Polar acids and sugars in blood plasma of never-smoking adults (Homo sapiens), HILIC negative mode

Never-smoking control adults, aged about 45–80, from a COPD cohort study gave plasma. The samples were profiled on an untargeted LC-MS/MS platform. This page lists compounds from a hydrophilic interaction chromatography method in negative-ion mode, which retains very polar molecules such as sugars, sugar acids and small organic acids.

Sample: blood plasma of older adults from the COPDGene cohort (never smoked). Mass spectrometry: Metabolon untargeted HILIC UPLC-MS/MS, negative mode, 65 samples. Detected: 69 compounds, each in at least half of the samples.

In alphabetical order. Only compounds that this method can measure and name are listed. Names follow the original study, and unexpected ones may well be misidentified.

• 2,3-Dihydroxyisovaleric acid
• 2-Aminoadipic acid
• 2-Hydroxybutyric acid or 2-Hydroxyisobutyric acid
• 2-Hydroxyisovaleric acid
• 2-Isopropylmalic acid
• 2-Keto-3-deoxygluconic acid
• 2-Oxobutyric acid
• 2-Oxoglutaric acid
• 3-Hydroxy-3-methylglutaric acid
• 3-Hydroxyadipic acid
• 3-Hydroxybutyric acid
• 3-Hydroxyisobutyric acid
• 3-Methylglutaconic acid
• 4-Hydroxy-2-oxoglutaric acid
• 5-Acetylamino-6-amino-3-methyluracil
• 5-Acetylamino-6-formylamino-3-methyluracil
• Allantoin
• alpha-Ketoglutaramate (tentative)
• Arabinose
• Arabitol or Xylitol
• Arabonic acid or Xylonic acid
• Caffeic acid sulfate
• Citraconic acid or Glutaconic acid
• Dihydroorotic acid
• Erythritol
• Erythronic acid (tentative)
• Ethylmalonic acid
• FA 7:1;DC (tentative)
• Fructose
• Fumaric acid
• Galactonic acid
• Gentisic acid
• Gluconic acid
• Glucose
• Glucuronic acid
• Glutaric acid
• Glyceric acid
• Guanidoacetic acid
• Gulonic acid (tentative)
• Hydantoin-5-propionic acid
• Isocitric lactone
• Lyxonic acid
• Maleic acid
• Maltose
• Mannitol or Sorbitol
• Mannonic acid (tentative)
• Mannose
• Methylmalonic acid
• Methylsuccinic acid
• myo-Inositol
• N-Acetylalanine
• N-Acetylglutamine
• N-Acetylserine
• Orotic acid
• Orotidine
• Perfluorooctanesulfonic acid
• PG 18:0/18:1
• Quinic acid
• Ribonic acid
• Salicylic acid
• Sebacic acid
• Suberic acid
• Succinic acid
• Succinimide
• Sucrose
• Threonic acid
• Uracil
• Xanthine
• Xylose

The list includes central-metabolism intermediates such as succinate, fumarate, 2-oxoglutarate and 3-hydroxybutyrate, plus sugars and polyols such as glucose, fructose, mannose, erythritol and myo-inositol. Caffeine-derived uracils and the persistent pollutant perfluorooctanesulfonic acid reflect exposure rather than endogenous metabolism.